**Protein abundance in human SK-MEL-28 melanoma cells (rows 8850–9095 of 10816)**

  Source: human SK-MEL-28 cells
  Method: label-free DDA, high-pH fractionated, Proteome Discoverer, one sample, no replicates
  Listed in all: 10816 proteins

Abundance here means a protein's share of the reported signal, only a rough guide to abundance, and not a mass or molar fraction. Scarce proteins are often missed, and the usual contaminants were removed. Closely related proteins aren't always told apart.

Gene name	Description	Share (ppm)
SLX4IP	Protein SLX4IP	1.1
TSPYL2	Testis-specific Y-encoded-like protein 2	1.1
TRDMT1	tRNA (cytosine(38)-C(5))-methyltransferase	1.1
SPHK1	Sphingosine kinase 1	1.1
ATP23	Mitochondrial inner membrane protease ATP23 homolog	1.1
ELAPOR2	Endosome/lysosome-associated apoptosis and autophagy regulator family member 2	1.1
TEDC2	Tubulin epsilon and delta complex protein 2	1.1
GOLGA7B	Golgin subfamily A member 7B	1.1
ZNF276	Zinc finger protein 276	1.1
NACAD	NAC-alpha domain-containing protein 1	1.1
SPPL2B	Signal peptide peptidase-like 2B	1.1
PPP2R3B	Serine/threonine-protein phosphatase 2A regulatory subunit B'' subunit beta	1.1
CCDC106	Coiled-coil domain-containing protein 106	1.1
NAGS	N-acetylglutamate synthase, mitochondrial	1.1
CEP128	Centrosomal protein of 128 kDa	1.1
CLSTN3	Calsyntenin-3	1.1
ZC3H12C	Probable ribonuclease ZC3H12C	1.1
USP12	Ubiquitin carboxyl-terminal hydrolase 12	1.1
PRR36	Proline-rich protein 36	1
SLC45A2	Membrane-associated transporter protein	1
RTP4	Receptor-transporting protein 4	1
FANCL	E3 ubiquitin-protein ligase FANCL	1
ITGA2B	Integrin alpha-IIb	1
RFLNB	Refilin-B	1
KMT5A	N-lysine methyltransferase KMT5A	1
C19orf25	UPF0449 protein C19orf25	1
LHX4	LIM/homeobox protein Lhx4	1
NEB	Nebulin	1
ETAA1	Ewing's tumor-associated antigen 1	1
KMT5B	Histone-lysine N-methyltransferase KMT5B	1
ODF2L	Protein BCAP	1
KLHL18	Kelch-like protein 18	1
LYSMD1	LysM and putative peptidoglycan-binding domain-containing protein 1	1
HILPDA	Hypoxia-inducible lipid droplet-associated protein	1
SDC1	Syndecan-1	1
GNA15	Guanine nucleotide-binding protein subunit alpha-15	1
HSP90AB4P	Putative heat shock protein HSP 90-beta 4	1
SCGN	Secretagogin	1
ALG14	UDP-N-acetylglucosamine transferase subunit ALG14	1
PDE4A	3',5'-cyclic-AMP phosphodiesterase 4A	1
PPDPF	Pancreatic progenitor cell differentiation and proliferation factor	1
CREG1	Protein CREG1	1
ZNF205	Transcriptional repressor RHIT	1
JOSD1	Josephin-1	1
BASP1	Brain acid soluble protein 1	1
ITPKA	Inositol-trisphosphate 3-kinase A	1
FHDC1	FH2 domain-containing protein 1	1
ZNF700	Zinc finger protein 700	1
ZSCAN31	Zinc finger and SCAN domain-containing protein 31	1
SAYSD1	SAYSvFN domain-containing protein 1	1
RELN	Reelin	1
TRANK1	TPR and ankyrin repeat-containing protein 1	1
KAT5	Histone acetyltransferase KAT5	1
RASSF1	Ras association domain-containing protein 1	1
SEMA3B	Semaphorin-3B	1
NPAS2	Neuronal PAS domain-containing protein 2	1
ZNF784	Zinc finger protein 784	1
MPDU1	Mannose-P-dolichol utilization defect 1 protein	1
TRAIP	E3 ubiquitin-protein ligase TRAIP	1
CGRRF1	Cell growth regulator with RING finger domain protein 1	1
TNFRSF21	Tumor necrosis factor receptor superfamily member 21	1
PCBD2	Pterin-4-alpha-carbinolamine dehydratase 2	1
KSR1	Kinase suppressor of Ras 1	1
KRCC1	Lysine-rich coiled-coil protein 1	1
PCK1	Phosphoenolpyruvate carboxykinase, cytosolic [GTP]	1
SLC39A3	Zinc transporter ZIP3	1
FILIP1	Filamin-A-interacting protein 1	1
E2F8	Transcription factor E2F8	1
TEX9	Testis-expressed protein 9	1
CSF2RA	Granulocyte-macrophage colony-stimulating factor receptor subunit alpha	1
EPHA1	Ephrin type-A receptor 1	1
DET1	DET1 homolog	1
CDK18	Cyclin-dependent kinase 18	1
MAGEA12	Melanoma-associated antigen 12	1
SLC22A5	Organic cation/carnitine transporter 2	1
PHC1	Polyhomeotic-like protein 1	1
TXLNB	Beta-taxilin	1
COP1	E3 ubiquitin-protein ligase COP1	0.99
BBLN	Bublin coiled-coil protein	0.99
DBF4	Protein DBF4 homolog A	0.99
ARHGEF19	Rho guanine nucleotide exchange factor 19	0.99
CHST10	Carbohydrate sulfotransferase 10	0.99
ZNF3	Zinc finger protein 3	0.99
SNRNP35	U11/U12 small nuclear ribonucleoprotein 35 kDa protein	0.98
EEF2KMT	Protein-lysine N-methyltransferase EEF2KMT	0.98
HYCC2	Hyccin 2	0.98
VILL	Villin-like protein	0.98
MACC1	Metastasis-associated in colon cancer protein 1	0.98
NOXO1	NADPH oxidase organizer 1	0.98
POLM	DNA-directed DNA/RNA polymerase mu	0.98
PER3	Period circadian protein homolog 3	0.98
HNF4A	Hepatocyte nuclear factor 4-alpha	0.98
SRR	Serine racemase	0.98
RBP2	Retinol-binding protein 2	0.98
CCSAP	Centriole, cilia and spindle-associated protein	0.98
PGAP4	GPI-N-acetylgalactosamine transferase PGAP4	0.98
RAD52	DNA repair protein RAD52 homolog	0.98
DLG2	Disks large homolog 2	0.98
CLMP	CXADR-like membrane protein	0.98
CDC42EP3	Cdc42 effector protein 3	0.98
CFAP418	Cilia- and flagella-associated protein 418	0.97
ZNF8	Zinc finger protein 8	0.97
RELT	Tumor necrosis factor receptor superfamily member 19L	0.97
DESI2	Deubiquitinase DESI2	0.97
RNF26	E3 ubiquitin-protein ligase RNF26	0.97
POTEJ	POTE ankyrin domain family member J	0.97
FANCF	Fanconi anemia group F protein	0.97
PALM	Paralemmin-1	0.97
ATP8B2	Phospholipid-transporting ATPase ID	0.96
RGS1	Regulator of G-protein signaling 1	0.96
SLC39A11	Zinc transporter ZIP11	0.96
FRY	Protein furry homolog	0.96
TRAK1	Trafficking kinesin-binding protein 1	0.96
BBC3	Bcl-2-binding component 3, isoforms 1/2	0.96
PPP1R16A	Protein phosphatase 1 regulatory subunit 16A	0.96
CYP2J2	Cytochrome P450 2J2	0.96
EPM2A	Laforin	0.96
EBF1	Transcription factor COE1	0.95
EP400P1	Putative EP400-like protein	0.95
ENO3	Beta-enolase	0.95
CLEC2B	C-type lectin domain family 2 member B	0.95
NOX1	NADPH oxidase 1	0.95
RASSF4	Ras association domain-containing protein 4	0.95
TMEM98	Transmembrane protein 98	0.95
LTBP3	Latent-transforming growth factor beta-binding protein 3	0.95
DCLRE1A	DNA cross-link repair 1A protein	0.95
MAPK11	Mitogen-activated protein kinase 11	0.95
NXN	Nucleoredoxin	0.95
KCNQ5	Potassium voltage-gated channel subfamily KQT member 5	0.95
SEL1L3	Protein sel-1 homolog 3	0.95
MVB12B	Multivesicular body subunit 12B	0.95
ELOVL1	Very long chain fatty acid elongase 1	0.94
ID1	DNA-binding protein inhibitor ID-1	0.94
LIPT1	Lipoyl amidotransferase LIPT1, mitochondrial	0.94
PELI2	E3 ubiquitin-protein ligase pellino homolog 2	0.94
ODC1	Ornithine decarboxylase	0.94
FGD3	FYVE, RhoGEF and PH domain-containing protein 3	0.94
TMEM67	Meckelin	0.94
ZNF35	Zinc finger protein 35	0.94
KCTD14	BTB/POZ domain-containing protein KCTD14	0.94
PRSS12	Neurotrypsin	0.94
IP6K2	Inositol hexakisphosphate kinase 2	0.94
PEX11A	Peroxisomal membrane protein 11A	0.94
PPP1R15A	Protein phosphatase 1 regulatory subunit 15A	0.93
DDR1	Epithelial discoidin domain-containing receptor 1	0.93
GGACT	Gamma-glutamylaminecyclotransferase	0.93
ICA1L	Islet cell autoantigen 1-like protein	0.93
FAM171B	Protein FAM171B	0.93
PKNOX2	Homeobox protein PKNOX2	0.93
CNTNAP2	Contactin-associated protein-like 2	0.93
FAAP24	Fanconi anemia core complex-associated protein 24	0.93
SYNC	Syncoilin	0.93
NRGN	Neurogranin	0.93
OASL	2'-5'-oligoadenylate synthase-like protein	0.93
METTL22	Methyltransferase-like protein 22	0.93
MYBPC3	Myosin-binding protein C, cardiac-type	0.93
SIAH1	E3 ubiquitin-protein ligase SIAH1	0.92
PRPH	Peripherin	0.92
ZNF160	Zinc finger protein 160	0.92
SLC2A13	Proton myo-inositol cotransporter	0.92
NUDT22	Uridine diphosphate glucose pyrophosphatase NUDT22	0.92
PLEKHN1	Pleckstrin homology domain-containing family N member 1	0.92
UBALD2	UBA-like domain-containing protein 2	0.92
KLK6	Kallikrein-6	0.92
FOXQ1	Forkhead box protein Q1	0.92
CDK19	Cyclin-dependent kinase 19	0.92
THY1	Thy-1 membrane glycoprotein	0.92
SLC25A26	Mitochondrial S-adenosylmethionine carrier protein	0.92
BAHCC1	BAH and coiled-coil domain-containing protein 1	0.91
SCRN2	Secernin-2	0.91
ACP3	Prostatic acid phosphatase	0.91
RGS19	Regulator of G-protein signaling 19	0.91
ACACB	Acetyl-CoA carboxylase 2	0.91
TENT4A	Terminal nucleotidyltransferase 4A	0.91
EMILIN2	EMILIN-2	0.91
NEDD9	Enhancer of filamentation 1	0.91
RASGRP1	RAS guanyl-releasing protein 1	0.91
ASB3	Ankyrin repeat and SOCS box protein 3	0.91
MPND	MPN domain-containing protein	0.9
FNIP2	Folliculin-interacting protein 2	0.9
AIRIM	AFG2-interacting ribosome maturation factor	0.9
MAML2	Mastermind-like protein 2	0.9
USP35	Ubiquitin carboxyl-terminal hydrolase 35	0.9
SESN2	Sestrin-2	0.9
KDM6B	Lysine-specific demethylase 6B	0.9
BHMT2	S-methylmethionine--homocysteine S-methyltransferase BHMT2	0.89
TBC1D31	TBC1 domain family member 31	0.89
NRROS	Transforming growth factor beta activator LRRC33	0.89
PLEKHH2	Pleckstrin homology domain-containing family H member 2	0.89
COL9A2	Collagen alpha-2(IX) chain	0.89
VWA1	von Willebrand factor A domain-containing protein 1	0.89
ZNF551	Zinc finger protein 551	0.89
PRR3	Proline-rich protein 3	0.89
AMPD3	AMP deaminase 3	0.89
VSIG10	V-set and immunoglobulin domain-containing protein 10	0.88
TMEM50A	Transmembrane protein 50A	0.88
DHX58	ATP-dependent RNA helicase DHX58	0.88
UGT2B7	UDP-glucuronosyltransferase 2B7	0.88
GRB14	Growth factor receptor-bound protein 14	0.88
METTL21A	Protein N-lysine methyltransferase METTL21A	0.88
F13A1	Coagulation factor XIII A chain	0.88
ZNF600	Zinc finger protein 600	0.88
EPHA8	Ephrin type-A receptor 8	0.87
CKLF	Chemokine-like factor	0.87
KCTD13	BTB/POZ domain-containing adapter for CUL3-mediated RhoA degradation protein 1	0.87
CFAP45	Cilia- and flagella-associated protein 45	0.87
KLK8	Kallikrein-8	0.87
LAMC2	Laminin subunit gamma-2	0.87
ZNF625	Zinc finger protein 625	0.87
CPAMD8	C3 and PZP-like alpha-2-macroglobulin domain-containing protein 8	0.87
B9D1	B9 domain-containing protein 1	0.87
KLHL13	Kelch-like protein 13	0.86
DBP	D site-binding protein	0.86
LATS2	Serine/threonine-protein kinase LATS2	0.86
UBXN2B	UBX domain-containing protein 2B	0.86
NHS	Actin remodeling regulator NHS	0.86
FA2H	Fatty acid 2-hydroxylase	0.86
PCDH17	Protocadherin-17	0.86
AMN1	Protein AMN1 homolog	0.86
FIGNL2	Fidgetin-like protein 2	0.85
OSCP1	Protein OSCP1	0.85
TMC4	Voltage-gated chloride channel TMC4	0.85
CCDC120	Coiled-coil domain-containing protein 120	0.85
PACSIN1	Protein kinase C and casein kinase substrate in neurons protein 1	0.85
FHIP1A	FHF complex subunit HOOK-interacting protein 1A	0.85
SDHAF1	Succinate dehydrogenase assembly factor 1, mitochondrial	0.85
ELF3	ETS-related transcription factor Elf-3	0.85
NAPEPLD	N-acyl-phosphatidylethanolamine-hydrolyzing phospholipase D	0.85
DZIP1	Cilium assembly protein DZIP1	0.85
MGAM2	Probable maltase-glucoamylase 2	0.85
STEAP2	Metalloreductase STEAP2	0.85
ELL2	RNA polymerase II elongation factor ELL2	0.85
IFI44	Interferon-induced protein 44	0.85
VDR	Vitamin D3 receptor	0.85
SMDT1	Essential MCU regulator, mitochondrial	0.84
MUTYH	Adenine DNA glycosylase	0.84
ITGB3BP	Centromere protein R	0.84
ASGR2	Asialoglycoprotein receptor 2	0.84
ZBTB20	Zinc finger and BTB domain-containing protein 20	0.83
DEF6	Differentially expressed in FDCP 6 homolog	0.83
NRK	Nik-related protein kinase	0.83
BBS9	Protein PTHB1	0.83
FGFR3	Fibroblast growth factor receptor 3	0.83
SNPH	Syntaphilin	0.83
ZNF816	Zinc finger protein 816	0.83
EEF1AKMT2	EEF1A lysine methyltransferase 2	0.83